== Proteins labelled by TurboID-tagged endogenous SUTU-7 in whole Caenorhabditis elegans, compared with a pan-neuronal TurboID control ==

TurboID is an engineered biotin ligase that attaches biotin to proteins within a few nanometres of whatever it is fused to. Biotinylated proteins can then be pulled down on streptavidin beads and identified. Here a TurboID::mNeonGreen::FLAG cassette was knocked into the endogenous sutu-7 locus of C. elegans by CRISPR, and two tagged versions were combined. Biotinylated proteins from whole-worm lysates were compared with those from worms expressing the same cassette from the pan-neuronal rab-3 promoter, which measures nonspecific background labelling in neurons.

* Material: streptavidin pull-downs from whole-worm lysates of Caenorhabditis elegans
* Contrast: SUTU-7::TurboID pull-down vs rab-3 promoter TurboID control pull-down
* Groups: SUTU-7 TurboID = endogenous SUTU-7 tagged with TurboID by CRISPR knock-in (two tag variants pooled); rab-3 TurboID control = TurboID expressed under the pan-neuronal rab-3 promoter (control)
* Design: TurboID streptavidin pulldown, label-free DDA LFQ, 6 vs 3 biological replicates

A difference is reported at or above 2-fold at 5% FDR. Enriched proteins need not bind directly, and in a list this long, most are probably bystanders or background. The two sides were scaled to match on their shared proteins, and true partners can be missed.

Of 1414 proteins tested, 234 were enriched.

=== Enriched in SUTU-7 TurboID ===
CELE_Y45F10B.13 (Chitin-binding type-2 domain-containing protein): 13000×, 6/6 agree; dct-18 (DAF-16/FOXO Controlled, germline Tumor affecting): 9200×, 3/3 agree; CELE_F13D12.5 (Transmembrane protein): 3900×, 6/6 agree; dgk-2 (Diacylglycerol kinase): 1800×, 3/3 agree; C02B8.3/C02B8.7 (Uncharacterized protein C02B8.3): 800×, 3/3 agree; faah-3 (Amidase domain-containing protein): 710×, 3/3 agree; CELE_D2092.4 (Thioredoxin domain-containing protein): 490×, 3/3 agree; unc-68 (Ryanodine receptor): 430×, 6/6 agree; cpna-1 (Copine family protein 1): 310×, 6/6 agree; spl-3 (sphinganine-1-phosphate aldolase): 290×, 3/3 agree; gsnl-1 (Gelsolin-like protein 1): 250×, 6/6 agree; ced-7 (ABC transporter ced-7): 230×, 6/6 agree; erp-44.1 (Thioredoxin domain-containing protein): 120×, 3/3 agree; CELE_T13H5.8 (Lipid scramblase CLPTM1L): 85×, 6/6 agree; gbb-2 (Gamma-aminobutyric acid type B receptor subunit 2): 85×, 3/3 agree; acs-4 (long-chain-fatty-acid--CoA ligase): 82×, 6/6 agree.
yif-1 (Protein YIF1): 68×, 6/6 agree; nbet-1 (BET1 homolog): 67×, 6/6 agree; inx-3 (Innexin-3): 67×, 6/6 agree; npp-22 (Nucleoporin ndc-1): 61×, 6/6 agree; ostb-1 (Dolichyl-diphosphooligosaccharide--protein glycosyltransferase 48 kDa subunit): 61×, 6/6 agree; unc-87 (Protein unc-87): 53×, 6/6 agree; CELE_F40A3.6 (Uncharacterized protein): 51×, 6/6 agree; CELE_Y54G11A.1 (PKD_channel domain-containing protein): 49×, 3/3 agree; CELE_Y49E10.21 (RAD50-interacting protein 1): 48×, 3/3 agree; maco-1 (Macoilin): 46×, 6/6 agree; mlp-1 (Cysteine-rich protein 1): 45×, 6/6 agree; fat-4 (Delta(5) fatty acid desaturase fat-4): 44×, 3/3 agree; pmp-5 (ABC transporter domain-containing protein): 40×, 6/6 agree; ten-1 (Teneurin-1): 39×, 4/4 agree; ncx-2 (Calx-beta domain-containing protein): 36×, 5/5 agree; ZK858.5 (TM2 domain-containing protein ZK858.5): 34×, 6/6 agree.
oig-2 (Ig-like domain-containing protein): 32×, 4/4 agree; mig-14 (Protein wntless homolog): 31×, 6/6 agree; ZK686.3 (Probable dolichyl-diphosphooligosaccharide--protein glycosyltransferase subunit 3): 30×, 6/6 agree; T26C12.1 (2-hydroxyacyl-CoA lyase 2): 30×, 6/6 agree; stt-3 (Dolichyl-diphosphooligosaccharide--protein glycosyltransferase subunit stt-3): 29×, 6/6 agree; sca-1 (Calcium-transporting ATPase): 28×, 6/6 agree; dnj-8 (DnaJ homolog subfamily C member 16): 27×, 5/5 agree; CELE_T28F3.5 (acetyl-CoA carboxylase): 26×, 6/6 agree; CELE_ZK858.6 (Transmembrane 9 superfamily member): 26×, 6/6 agree; ldp-1 (Lipid droplet localized protein): 26×, 5/5 agree; Y92H12BL.1 (Threonylcarbamoyladenosine tRNA methylthiotransferase): 26×, 6/6 agree; F09E5.8 (Pyridoxal phosphate homeostasis protein): 25×, 6/6 agree; clik-1 (Calponin-like protein OV9M): 25×, 6/6 agree; B0464.6 (Uncharacterized protein B0464.6): 23×, 6/6 agree; mccc-1 (Methylcrotonoyl-CoA carboxylase subunit alpha, mitochondrial): 22×, 6/6 agree; asp-1 (Aspartic protease 1): 22×, 6/6 agree.
imp-3 (IntraMembrane Protease (IMPAS) family): 22×, 6/6 agree; ribo-1 (Dolichyl-diphosphooligosaccharide--protein glycosyltransferase subunit 1): 22×, 6/6 agree; mboa-3 (Lysophospholipid acyltransferase): 21×, 5/5 agree; F14E5.2 (Golgi apparatus protein 1 homolog): 20×, 3/3 agree; hpo-19 (NADH-cytochrome b5 reductase): 20×, 5/5 agree; grd-3 (Ground-like domain-containing protein): 19×, 3/3 agree; jbts-14 (Transmembrane protein 237 homolog): 18×, 3/3 agree; trap-1 (Translocon-associated protein subunit alpha): 18×, 6/6 agree; ile-1 (ERGIC-53-like protein): 17×, 6/6 agree; CELE_T09B4.2 (Torsin-1B): 17×, 6/6 agree; sur-7 (SUppressor of activated let-60 Ras): 17×, 6/6 agree; klp-3 (Kinesin-like protein klp-3): 17×, 6/6 agree; vha-5 (V-type proton ATPase 116 kDa subunit a 2): 16×, 6/6 agree; pgp-2 (ABC-type xenobiotic transporter): 16×, 3/3 agree; gpd-1 (Glyceraldehyde-3-phosphate dehydrogenase 1): 15×, 6/6 agree; fce-1 (CAAX prenyl protease 1 homolog): 15×, 4/4 agree.
catp-8 (Probable manganese-transporting ATPase catp-8): 15×, 6/6 agree; tmem-120 (Transmembrane protein 120 homolog): 15×, 6/6 agree; piga-1 (PIGA GPI anchor biosynthesis domain-containing protein): 14×, 3/3 agree; ccdc-47 (PAT complex subunit CCDC47): 14×, 6/6 agree; mboa-6 (Lysophospholipid acyltransferase 5): 14×, 6/6 agree; let-805 (Fibronectin type-III domain-containing protein): 14×, 5/5 agree; sft-4 (Surfeit locus protein 4 homolog): 14×, 5/5 agree; dop-3 (Dopamine receptor 3): 14×, 3/3 agree; dnj-29 (J domain-containing protein): 14×, 6/6 agree; lmd-1 (LysM domain-containing protein): 13×, 3/3 agree; inx-15 (Innexin): 13×, 6/6 agree; unc-84 (Nuclear migration and anchoring protein unc-84): 13×, 6/6 agree; trap-4 (Translocon-associated protein subunit delta): 13×, 6/6 agree; ostd-1 (Dolichyl-diphosphooligosaccharide--protein glycosyltransferase subunit 2): 13×, 6/6 agree; CELE_Y2H9A.4 (Transmembrane protein): 12×, 3/3 agree; nduo-5 (NADH-ubiquinone oxidoreductase chain 5): 11×, 5/5 agree.
ctb-1 (Cytochrome b): 11×, 6/6 agree; elo-6 (Long chain fatty acid elongase 6): 11×, 6/6 agree; unc-15 (Paramyosin): 11×, 6/6 agree; CELE_Y67D8C.9 (Aminopeptidase): 11×, 6/6 agree; sip-1 (Stress-induced protein 1): 11×, 6/6 agree; dhs-19 (DeHydrogenases, Short chain): 11×, 3/3 agree; fasn-1 (Fatty acid synthase): 10×, 4/4 agree; mlc-3 (Myosin, essential light chain): 10×, 6/6 agree; mpc-2 (Probable mitochondrial pyruvate carrier 2): 10×, 6/6 agree; tag-273 (LIM zinc-binding domain-containing protein): 9.9×, 4/4 agree; imp-2 (Intramembrane protease 2): 9.7×, 5/5 agree; CELE_Y41D4A.4 (Transmembrane 9 superfamily member): 9.6×, 5/5 agree; ndub-7 (NADH dehydrogenase [ubiquinone] 1 beta subcomplex subunit 7): 9.6×, 6/6 agree; CELE_R166.2 (Cleft lip and palate transmembrane protein 1 homolog): 9.3×, 6/6 agree; CELE_H10E21.5 (RING-type domain-containing protein): 9.2×, 3/3 agree; dpy-11 (Thioredoxin-related transmembrane protein 1): 9.2×, 6/6 agree.
nepr-1 (Nuclear envelope phosphatase-regulatory subunit 1 homolog): 9.1×, 4/4 agree; pcca-1 (Propionyl-CoA carboxylase alpha chain, mitochondrial): 9×, 6/6 agree; elo-3 (Putative fatty acid elongase 3): 9×, 5/5 agree; pyc-1 (Pyruvate carboxylase 1): 8.9×, 6/6 agree; C36B7.6 (Cleft lip and palate transmembrane protein 1 homolog): 8.9×, 6/6 agree; set-16 (Histone-lysine N-methyltransferase): 8.8×, 5/5 agree; vha-6 (V-type proton ATPase 116 kDa subunit a 3): 8.7×, 6/6 agree; 4D656 (Endoplasmic reticulum transmembrane protein): 8.7×, 6/6 agree; CELE_M01F1.4 (Transmembrane protein 245): 8.6×, 6/6 agree; cnx-1 (Calnexin): 8.4×, 6/6 agree; phy-2 (Prolyl 4-hydroxylase subunit alpha-2): 8.3×, 4/4 agree; mlc-2/mlc-1 (Myosin regulatory light chain 2): 8.3×, 6/6 agree; alh-3 (10-formyltetrahydrofolate dehydrogenase): 8.2×, 5/5 agree; dpy-28 (Condensin complex subunit 1): 8.1×, 6/6 agree; art-1 (Probable very-long-chain enoyl-CoA reductase art-1): 8.1×, 6/6 agree; CELE_F26F4.9 (Glutaredoxin domain-containing protein): 8×, 5/5 agree.
mccc-2 (Probable methylcrotonoyl-CoA carboxylase beta chain, mitochondrial): 7.9×, 6/6 agree; unc-54 (Myosin-4): 7.8×, 6/6 agree; epg-4 (Ectopic P granules protein 4): 7.8×, 3/3 agree; pyk-2 (Pyruvate kinase): 7.8×, 4/4 agree; glh-1 (ATP-dependent RNA helicase glh-1): 7.8×, 6/6 agree; vha-1 (V-type proton ATPase 16 kDa proteolipid subunit c 1): 7.7×, 6/6 agree; msp-55/msp-49/msp-63/… (Major sperm protein 55/57): 7.5×, 6/6 agree; nkb-3 (Probable sodium/potassium-transporting ATPase subunit beta-3): 7.5×, 6/6 agree; der-2 (Derlin-2): 7.5×, 6/6 agree; mai-2 (ATPase inhibitor mai-2, mitochondrial): 7.4×, 5/5 agree; kqt-1 (Potassium voltage-gated channel subfamily KQT member 5): 7.3×, 3/3 agree; ser-3 (G-protein coupled receptors family 1 profile domain-containing protein): 7.2×, 3/3 agree; CELE_T06D8.9 (Store-operated calcium entry-associated regulatory factor): 7.2×, 4/4 agree; rps-27 (Small ribosomal subunit protein eS27): 7.1×, 6/6 agree; lmn-1 (Lamin-1): 7×, 3/3 agree; rps-28 (Small ribosomal subunit protein eS28): 7×, 6/6 agree.
cox-6c (Mitochondrial cytochrome c oxidase subunit VIc/VIIs domain-containing protein): 6.9×, 5/5 agree; ule-4 (UPF0375 protein ule-4): 6.9×, 6/6 agree; sec-61: 6.9×, 6/6 agree; ant-1.1 (ADP/ATP translocase): 6.8×, 6/6 agree; pezo-1 (Piezo-type mechanosensitive ion channel component 1): 6.7×, 6/6 agree; mct-6 (Major facilitator superfamily (MFS) profile domain-containing protein): 6.7×, 6/6 agree; igdb-1/igdb-2 (Ig-like and fibronectin type-III domain-containing protein 1): 6.6×, 3/3 agree; ivns-1 (BTB domain-containing protein): 6.6×, 6/6 agree; pitr-1 (Phosphate transporter): 6.6×, 3/3 agree; ril-1 (RNAi-Induced Longevity): 6.5×, 6/6 agree; CELE_Y106G6H.16 (Dynein light chain): 6.5×, 6/6 agree; pat-3 (Integrin beta pat-3): 6.5×, 6/6 agree; ept-1 (EthanolaminePhosphoTransferase 1 homolog): 6.4×, 6/6 agree; pqn-41 (Polyglutamine-repeat protein pqn-41): 6.2×, 3/3 agree; lev-11 (Tropomyosin isoforms a/b/d/f): 6.2×, 6/6 agree; fbp-1 (Fructose-1,6-bisphosphatase isozyme 2): 6×, 6/6 agree.
eat-6 (Sodium/potassium-transporting ATPase subunit alpha): 5.9×, 6/6 agree; Q4W5H0: 5.8×, 3/3 agree; ubxn-4 (UBX domain-containing protein 4): 5.8×, 3/3 agree; tufm-1 (Elongation factor Tu, mitochondrial): 5.8×, 6/6 agree; ets-6 (ETS class transcription factor): 5.7×, 5/5 agree; tag-151 (Pre-rRNA-processing protein TSR1 homolog): 5.7×, 2/2 agree; CELE_F44E5.1 (ATP synthase subunit e, mitochondrial): 5.5×, 6/6 agree; cca-1 (Voltage-dependent T-type calcium channel subunit alpha): 5.3×, 3/3 agree; esyt-2: 5.3×, 3/3 agree; pccb-1 (Propionyl-CoA carboxylase beta chain, mitochondrial): 5.2×, 6/6 agree; rpl-14 (Large ribosomal subunit protein eL14): 5.2×, 5/5 agree; ogdh-2 (Probable 2-oxoadipate dehydrogenase complex component E1 homolog): 5.1×, 4/4 agree; rpl-27 (Large ribosomal subunit protein eL27): 4.9×, 5/5 agree; CELE_K12H6.6 (TLC domain-containing protein): 4.8×, 6/6 agree; K02C4.3 (Probable ubiquitin carboxyl-terminal hydrolase K02C4.3): 4.8×, 6/6 agree; dlc-1 (Dynein light chain 1, cytoplasmic): 4.7×, 6/6 agree.
vha-2 (V-type proton ATPase 16 kDa proteolipid subunit c 3): 4.7×, 6/6 agree; far-2 (Fatty-acid and retinol-binding protein 2): 4.7×, 5/5 agree; aqp-2 (Aquaporin-9): 4.6×, 6/6 agree; slo-2 (Ion_trans_2 domain-containing protein): 4.6×, 3/3 agree; shl-1 (BTB domain-containing protein): 4.5×, 3/3 agree; CELE_K08F9.4 (Uncharacterized protein): 4.5×, 6/6 agree; rpn-8 (26S proteasome non-ATPase regulatory subunit 7): 4.5×, 6/6 agree; ttn-1 (Titin homolog): 4.5×, 5/5 agree; ftn-2 (Ferritin): 4.3×, 3/3 agree; enu-3.2 (ENhancer of Uncoordination): 4.3×, 5/5 agree; rpl-34 (Large ribosomal subunit protein eL34): 4.3×, 5/5 agree; sdc-1 (Zinc finger protein sdc-1): 4.3×, 6/6 agree; paqr-2 (Adiponectin receptor protein): 4.2×, 3/3 agree; dylt-1 (DYnein Light chain (Tctex type)): 4.1×, 6/6 agree; kcnl-1 (Calmodulin-binding domain-containing protein): 4.1×, 3/3 agree; argk-1 (arginine kinase): 3.9×, 2/2 agree.
CELE_Y43F8B.1 (Prion-like-(Q/N-rich)-domain-bearing protein): 3.7×, 3/3 agree; C42C1.12 (PAP2_C domain-containing protein): 3.6×, 3/3 agree; kynu-1 (Kynureninase): 3.6×, 4/4 agree; acy-1 (adenylate cyclase): 3.6×, 3/3 agree; sto-4 (Stomatin-4): 3.3×, 3/3 agree; ZK370.4 (Patatin-like phospholipase domain-containing protein ZK370.4): 3.1×, 3/3 agree; tnt-2 (Troponin T): 3×, 4/4 agree; CELE_F32B5.7 (Glycine-rich domain-containing protein 1): 3×, 6/6 agree; rml-3 (dTDP-4-dehydrorhamnose 3,5-epimerase): 2.8×, 4/4 agree; rmd-2 (TPR_REGION domain-containing protein): 2.6×, 6/6 agree.

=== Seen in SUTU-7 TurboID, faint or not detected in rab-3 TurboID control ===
CELE_T21B10.4 (Uncharacterized protein): 6/6 replicates; inx-12 (Innexin-12): 6/6 replicates; sun-1 (Sun domain-containing protein 1): 6/6 replicates; unc-93 (Putative potassium channel regulatory protein unc-93): 6/6 replicates; toc-1 (Similar to Transporter Of divalent Cations): 6/6 replicates; pes-23 (Major facilitator superfamily (MFS) profile domain-containing protein): 5/6 replicates; inx-13 (Innexin): 6/6 replicates; cyn-15 (peptidylprolyl isomerase): 5/6 replicates; pigu-1 (GPI transamidase component GAB1): 6/6 replicates; phac-1 (Phosphatase and actin regulator 2): 6/6 replicates; epg-3 (Ectopic P granules protein 3): 6/6 replicates; acr-17 (AcetylCholine Receptor): 6/6 replicates; B0228.6 (Uncharacterized protein B0228.6): 6/6 replicates; CELE_K11G12.6 (Lipase maturation factor): 5/6 replicates; perm-1 (Epimerase domain-containing protein): 5/6 replicates; let-716 (rRNA biogenesis protein RRP5): 6/6 replicates; clec-88 (C-type lectin domain-containing protein 88): 5/6 replicates; cyp-31a3 (CYtochrome P450 family): 6/6 replicates; C44C10.9 (CX domain-containing protein): 6/6 replicates; CELE_T12G3.4 (Strictosidine synthase conserved region domain-containing protein): 6/6 replicates; C08F11.12/Y45F10C.2 (UPF0375 protein C08F11.12): 5/6 replicates; unc-105 (Degenerin-like protein unc-105): 6/6 replicates; CELE_H27A22.1 (Glutaminyl-peptide cyclotransferase): 5/6 replicates.
tmed-4 (GOLD domain-containing protein): 5/6 replicates; ule-3 (Uterine Lumin Expressed/locailized): 5/6 replicates; CELE_Y18D10A.11 (Dynein regulatory complex subunit 4): 6/6 replicates; pek-1 (Eukaryotic translation initiation factor 2-alpha kinase pek-1): 5/6 replicates; gpaa-1 (Chitin synthase): 6/6 replicates; tmem-24 (C2 domain-containing protein): 5/6 replicates; puf-5 (Pumilio domain-containing protein 5): 6/6 replicates; asp-3 (Aspartic protease 3): 6/6 replicates; catp-3 (Cation-transporting P-type ATPase N-terminal domain-containing protein): 6/6 replicates; B0495.7 (Putative endoplasmic reticulum metallopeptidase 1-A): 6/6 replicates; nrf-6 (Nose resistant to fluoxetine protein 6): 5/6 replicates; pssy-2 (Phosphatidylserine synthase): 5/6 replicates; ent-1 (Equilibrative nucleoside transporter 1): 5/6 replicates; CELE_T19C4.1 (Secretory carrier membrane protein): 6/6 replicates; pes-8 (Patterned Expression Site): 6/6 replicates; R05D3.9/R05D3.10 (Uncharacterized protein R05D3.9): 5/6 replicates; C01H6.8 (Sensitive to high expression protein 9, mitochondrial): 6/6 replicates; acp-6 (Histidine phosphatase family protein): 5/6 replicates; acl-9 (Phospholipid/glycerol acyltransferase domain-containing protein): 5/6 replicates; wht-7 (ABC transporter domain-containing protein): 6/6 replicates; CELE_Y65A5A.2 (Glycoprotein): 6/6 replicates; algn-1 (Chitobiosyldiphosphodolichol beta-mannosyltransferase): 5/6 replicates; CELE_ZK1321.4 (PDZ domain-containing protein): 5/6 replicates.
acs-17 (long-chain-fatty-acid--CoA ligase): 5/6 replicates; col-119 (Nematode cuticle collagen N-terminal domain-containing protein): 5/6 replicates.

Many of the enriched proteins belong to the endoplasmic reticulum and its continuous nuclear envelope. Examples include the oligosaccharyltransferase subunit OSTB-1, the thioredoxin-family folding factor ERP-44.1, the ryanodine receptor UNC-68, ER-to-Golgi trafficking factors YIF-1 and BET1 (NBET-1), lipid enzymes such as ART-1, MBOA-6 and SPL-3, and the nuclear-envelope proteins SUN-1 and NDC-1. Because the control labels neuronal proteins, some enrichment may reflect where SUTU-7 is expressed rather than direct proximity. The very large folds arise because many of these proteins are barely detected in the control pull-down.